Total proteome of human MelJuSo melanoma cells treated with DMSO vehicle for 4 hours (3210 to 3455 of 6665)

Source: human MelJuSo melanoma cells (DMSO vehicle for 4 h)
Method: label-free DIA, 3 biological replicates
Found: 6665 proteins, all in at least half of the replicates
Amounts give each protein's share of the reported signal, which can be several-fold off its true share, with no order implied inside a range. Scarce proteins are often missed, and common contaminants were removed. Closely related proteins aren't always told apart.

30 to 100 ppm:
Aminoacylase-1 (ACY1)
Protein ELYS (AHCTF1)
1,5-anhydro-D-fructose reductase (AKR1E2)
Anaphase-promoting complex subunit 16 (ANAPC16)
Ankyrin repeat domain-containing protein 13D (ANKRD13D)
Arf-GAP with Rho-GAP domain, ANK repeat and PH domain-containing protein 1 (ARAP1)
ADP-ribosylation factor GTPase-activating protein 3 (ARFGAP3)
ADP-ribosylation factor-related protein 1 (ARFRP1)
Arginine and glutamate-rich protein 1 (ARGLU1)
E3 ubiquitin-protein ligase ARIH1 (ARIH1)
ADP-ribosylation factor-like protein 8B (ARL8B)
Damage-control phosphatase ARMT1 (ARMT1)
Beta-arrestin-2 (ARRB2)
Arginyl-tRNA--protein transferase 1 (ATE1)
Phospholipid-transporting ATPase IH (ATP11A)
Late secretory pathway protein AVL9 homolog (AVL9)
Bromodomain adjacent to zinc finger domain protein 2A (BAZ2A)
Baculoviral IAP repeat-containing protein 5 (BIRC5)
18S rRNA (guanine-N(7))-methyltransferase (BUD23)
Ester hydrolase C11orf54 (C11orf54)
Calcium/calmodulin-dependent protein kinase type II subunit gamma (CAMK2G/CAMK2D)
Macrophage-capping protein (CAPG)
E3 ubiquitin-protein ligase CBL (CBL)
Coiled-coil domain-containing protein 22 (CCDC22)
Phosphatidate cytidylyltransferase 2 (CDS2)
Major centromere autoantigen B (CENPB)
Ceramide kinase (CERK)
Ceramide transfer protein (CERT1)
Centrin-2 (CETN2)
Cyclic GMP-AMP synthase (CGAS)
Rab proteins geranylgeranyltransferase component A 1 (CHM)
Chromatin target of PRMT1 protein (CHTOP)
Protein Churchill (CHURC1)
Probable cytosolic iron-sulfur protein assembly protein CIAO1 (CIAO1)
Polyribonucleotide 5'-hydroxyl-kinase Clp1 (CLP1)
COX assembly mitochondrial protein 2 homolog (CMC2)
CCR4-NOT transcription complex subunit 2 (CNOT2)
CCR4-NOT transcription complex subunit 9 (CNOT9)
Protein canopy homolog 3 (CNPY3)
Cytochrome c oxidase assembly factor 7 (COA7)
Conserved oligomeric Golgi complex subunit 2 (COG2)
COMM domain-containing protein 3 (COMMD3)
COMM domain-containing protein 8 (COMMD8)
COMM domain-containing protein 9 (COMMD9)
COP9 signalosome complex subunit 7a (COPS7A)
Carnitine O-acetyltransferase (CRAT)
Casein kinase I isoform delta (CSNK1D/CSNK1E)
Cathepsin L2 (CTSV)
Cullin-3 (CUL3)
ATP-dependent DNA helicase DDX31 (DDX31)
ATP-dependent RNA helicase DDX55 (DDX55)
ATP-dependent RNA helicase DHX8 (DHX8)
Kinetochore-associated protein DSN1 homolog (DSN1)
Dual specificity protein phosphatase 12 (DUSP12)
Protein ecdysoneless homolog (ECD)
Endothelin-converting enzyme 1 (ECE1)
Enoyl-CoA delta isomerase 1, mitochondrial (ECI1)
Protein EFR3 homolog A (EFR3A)
ER membrane protein complex subunit 8 (EMC8)
General transcription and DNA repair factor IIH helicase subunit XPD (ERCC2)
Exocyst complex component 6 (EXOC6)
Oxaloacetate tautomerase FAHD2A, mitochondrial (FAHD2A)
Fas apoptotic inhibitory molecule 1 (FAIM)
Peptidyl-prolyl cis-trans isomerase FKBP5 (FKBP5)
Formin-like protein 2 (FMNL2)
Transcriptional repressor p66-beta (GATAD2B)
Glutamine amidotransferase-like class 1 domain-containing protein 1 (GATD1)
GRB10-interacting GYF protein 1 (GIGYF1)
Beta-galactosidase (GLB1)
mRNA export factor GLE1 (GLE1)
Glutaminase liver isoform, mitochondrial (GLS2)
Guanine nucleotide-binding protein G(q) subunit alpha (GNAQ)
Protein GOLM2 (GOLM2)
Golgi-associated PDZ and coiled-coil motif-containing protein (GOPC)
General transcription factor IIH subunit 2-like protein (GTF2H2C)
General transcription factor 3C polypeptide 3 (GTF3C3)
Histone H2A type 1-D (H2AC7)
HAUS augmin-like complex subunit 6 (HAUS6)
HAUS augmin-like complex subunit 7 (HAUS7)
Heme-binding protein 1 (HEBP1)
Probable E3 ubiquitin-protein ligase HERC4 (HERC4)
HIRA-interacting protein 3 (HIRIP3)
Heat shock 70 kDa protein 14 (HSPA14)
Huntingtin (HTT)
Intraflagellar transport protein 25 homolog (IFT25)
Integrator complex subunit 14 (INTS14)
Integrator complex subunit 6 (INTS6)
Interferon regulatory factor 2-binding protein 2 (IRF2BP2)
Iron-sulfur cluster assembly 2 homolog, mitochondrial (ISCA2)
Pre-mRNA-splicing factor ISY1 homolog (ISY1)
Histone acetyltransferase KAT7 (KAT7)
BTB/POZ domain-containing protein KCTD12 (KCTD12)
Lysine-specific demethylase 3A (KDM3A)
Alpha-ketoglutarate dehydrogenase component 4 (KGD4)
Kinesin-like protein KIF15 (KIF15)
Chromosome-associated kinesin KIF4A (KIF4A)
Kinetochore-associated protein 1 (KNTC1)
Endoribonuclease LACTB2 (LACTB2)
RNA polymerase-associated protein LEO1 (LEO1)
Legumain (LGMN)
Lethal(2) giant larvae protein homolog 1 (LLGL1)
LIM domain only protein 7 (LMO7)
Leucine-rich repeat and calponin homology domain-containing protein 1 (LRCH1)
DISP complex protein LRCH3 (LRCH3)
Leucine-rich repeat-containing protein 57 (LRRC57)
Leucine zipper protein 1 (LUZP1)
ADP-ribose glycohydrolase MACROD1 (MACROD1)
Mucosa-associated lymphoid tissue lymphoma translocation protein 1 (MALT1)
Microtubule-associated protein 1S (MAP1S)
MAP7 domain-containing protein 1 (MAP7D1)
MAP/microtubule affinity-regulating kinase 3 (MARK3/MARK2)
Protein max (MAX)
Membrane-bound acylglycerophosphatidylinositol O-acyltransferase MBOAT7 (MBOAT7)
Mediator of RNA polymerase II transcription subunit 15 (MED15)
Mediator of RNA polymerase II transcription subunit 22 (MED22)
Lactadherin (MFGE8)
Corrinoid adenosyltransferase MMAB (MMAB)
Large ribosomal subunit protein uL24m (MRPL24)
Small ribosomal subunit protein uS9m (MRPS9)
Metallothionein-1X (MT1X)
Methionine synthase (MTR)
Condensin-2 complex subunit G2 (NCAPG2)
NEDD4 family-interacting protein 1 (NDFIP1)
NEDD4 family-interacting protein 2 (NDFIP2)
NADH dehydrogenase [ubiquinone] 1 subunit C2 (NDUFC2)
Adaptin ear-binding coat-associated protein 1 (NECAP1)
Nectin-2 (NECTIN2)
Protein NEDD1 (NEDD1)
Serine/threonine-protein kinase Nek7 (NEK7)
Ribosome quality control complex subunit NEMF (NEMF)
Nuclear factor NF-kappa-B p105 subunit (NFKB1)
NFU1 iron-sulfur cluster scaffold homolog, mitochondrial (NFU1)
Neuroguidin (NGDN)
NHS-like protein 1 (NHSL1)
U3 small nucleolar RNA-associated protein NOL7 (NOL7)
Nuclear speckle splicing regulatory protein 1 (NSRP1)
Cancer-related nucleoside-triphosphatase (NTPCR)
Nucleotide triphosphate diphosphatase NUDT15 (NUDT15)
Oxysterol-binding protein-related protein 3 (OSBPL3)
tRNA N6-adenosine threonylcarbamoyltransferase (OSGEP)
Mitochondrial inner membrane protein OXA1L (OXA1L)
Endoplasmic reticulum protein SC65 (P3H4)
Protein kinase C and casein kinase substrate in neurons protein 3 (PACSIN3)
Serine/threonine-protein kinase PAK 4 (PAK4)
Mitochondrial import inner membrane translocase subunit TIM16 (PAM16)
Ethanolamine-phosphate cytidylyltransferase (PCYT2)
Protein disulfide-isomerase A5 (PDIA5)
Pyruvate dehydrogenase phosphatase regulatory subunit, mitochondrial (PDPR)
Phosphatidylinositol 3-kinase catalytic subunit type 3 (PIK3C3)
Phosphoinositide 3-kinase regulatory subunit 4 (PIK3R4)
Phosphatidylinositol 5-phosphate 4-kinase type-2 alpha (PIP4K2A)
Serine/threonine-protein kinase N2 (PKN2)
Phospholipase D1 (PLD1)
Procollagen-lysine,2-oxoglutarate 5-dioxygenase 2 (PLOD2)
Plexin-B2 (PLXNB2)
Xaa-Arg dipeptidase (PM20D2)
Bifunctional polynucleotide phosphatase/kinase (PNKP)
DNA-directed RNA polymerase I subunit RPA34 (POLR1G)
POU domain, class 3, transcription factor 2 (POU3F2)
Serine/threonine-protein phosphatase 4 regulatory subunit 1 (PPP4R1)
Serine/threonine-protein phosphatase 4 regulatory subunit 3B (PPP4R3B/PPP4R3A)
U4/U6 small nuclear ribonucleoprotein Prp3 (PRPF3)
Protein PRRC2A (PRRC2A)
Protein PRRC2B (PRRC2B)
Prostaglandin reductase 2 (PTGR2)
Transcriptional activator protein Pur-alpha (PURA)
RNA guanine-N7 methyltransferase activating subunit (RAMAC)
Ras GTPase-activating protein 2 (RASA2)
Probable RNA-binding protein 19 (RBM19)
RNA-binding protein 26 (RBM26)
RNA-binding protein 6 (RBM6)
RNA-binding motif, single-stranded-interacting protein 2 (RBMS2)
Reticulophagy regulator 2 (RETREG2)
Reticulophagy regulator 3 (RETREG3)
Serine/threonine-protein kinase RIO3 (RIOK3)
mRNA-capping enzyme (RNGTT)
Ribonuclease P protein subunit p30 (RPP30)
Ribosomal protein S6 kinase alpha-1 (RPS6KA1)
RWD domain-containing protein 1 (RWDD1)
NAD(+) hydrolase SARM1 (SARM1)
Protein strawberry notch homolog 1 (SBNO1)
Protein SDA1 homolog (SDAD1)
Stromal cell-derived factor 2-like protein 1 (SDF2L1)
SEC14-like protein 1 (SEC14L1)
Translocation protein SEC62 (SEC62)
Septin-8 (SEPTIN8)
Sideroflexin-2 (SFXN2)
Sedoheptulokinase (SHPK)
Signal-induced proliferation-associated protein 1 (SIPA1)
Solute carrier family 25 member 36 (SLC25A36)
Solute carrier family 2, facilitated glucose transporter member 3 (SLC2A3)
Anion exchange protein 2 (SLC4A2)
Mothers against decapentaplegic homolog 3 (SMAD3/SMAD2)
SWI/SNF-related matrix-associated actin-dependent regulator of chromatin subfamily D member 1 (SMARCD1)
Smoothelin (SMTN)
Small nuclear ribonucleoprotein-associated proteins B and B' (SNRPB)
Sorting nexin-27 (SNX27)
Spastin (SPAST)
Protein sprouty homolog 4 (SPRY4)
SPRY domain-containing protein 7 (SPRYD7)
Type 2 lactosamine alpha-2,3-sialyltransferase (ST3GAL6)
StAR-related lipid transfer protein 13 (STARD13)
Syntaxin-3 (STX3)
SUN domain-containing protein 2 (SUN2)
ATP-dependent RNA helicase SUPV3L1, mitochondrial (SUPV3L1)
Synaptogyrin-2 (SYNGR2)
Translational activator of cytochrome c oxidase 1 (TACO1)
Transcription initiation factor TFIID subunit 7 (TAF7)
Protein TANC1 (TANC1)
Tapasin (TAPBP)
Transducin beta-like protein 2 (TBL2)
Tectonic-3 (TCTN3)
Tyrosyl-DNA phosphodiesterase 2 (TDP2)
Testis-expressed protein 10 (TEX10)
Transcription factor AP-2 gamma (TFAP2C)
Mitochondrial import inner membrane translocase subunit Tim10 B (TIMM10B)
Mitochondrial import inner membrane translocase subunit Tim9 (TIMM9)
Transmembrane protein 106B (TMEM106B)
Protein disulfide-isomerase TMX3 (TMX3)
Tensin-3 (TNS3)
TOM1-like protein 2 (TOM1L2)
Quinone oxidoreductase PIG3 (TP53I3)
EKC/KEOPS complex subunit TP53RK (TP53RK)
Trafficking protein particle complex subunit 5 (TRAPPC5)
Zinc finger protein RFP (TRIM27)
E3 ubiquitin-protein ligase TRIM32 (TRIM32)
Thyroid receptor-interacting protein 6 (TRIP6)
Testis-specific Y-encoded-like protein 1 (TSPYL1)
U5 small nuclear ribonucleoprotein TSSC4 (TSSC4)
Tetratricopeptide repeat protein 38 (TTC38)
Transcription termination factor 2 (TTF2)
Ubiquitin-conjugating enzyme E2 B (UBE2B)
Ubiquilin-4 (UBQLN4)
Ubiquitin carboxyl-terminal hydrolase 19 (USP19)
Vacuolar protein sorting-associated protein 26B (VPS26B)
WASH complex subunit 3 (WASHC3)
WASH complex subunit 5 (WASHC5)
WD repeat-containing protein 74 (WDR74)
WD repeat domain phosphoinositide-interacting protein 1 (WIPI1)
5'-3' exoribonuclease 1 (XRN1)
3'-5' RNA helicase YTHDC2 (YTHDC2)
Zinc finger CCCH domain-containing protein 11A (ZC3H11A)
Zinc finger RNA-binding protein (ZFR)
Zinc finger protein 516 (ZNF516)
Protein zwilch homolog (ZWILCH)
Outer kinetochore KNL1 complex subunit ZWINT (ZWINT)